# KIN5C – Kinesin-like protein KIN-5C, Arabidopsis thaliana

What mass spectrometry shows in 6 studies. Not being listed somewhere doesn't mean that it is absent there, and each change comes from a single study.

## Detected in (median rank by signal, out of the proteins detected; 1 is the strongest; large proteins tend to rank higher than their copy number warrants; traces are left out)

- cultured cells — #1400 of 3100 (2 studies, 1200 to 1600)
- cell suspension culture — #1800 of 4800 (1 study)
- seedling — #3400 of 6000 (2 studies, 2600 to 4100)

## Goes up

- phosphate vs phosphate-starved — Arabidopsis thaliana suspension cell cultures — 1.6× (n=4)

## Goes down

- light-grown vs dark-grown — Arabidopsis thaliana cell suspension cultures — 2.3× (n=4)

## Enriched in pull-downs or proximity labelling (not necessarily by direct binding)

- CHR4 pull-down vs YFP alone — GFP-trap pull-downs from nuclei of Arabidopsis thaliana shoot tissue — 6.6× (n=3)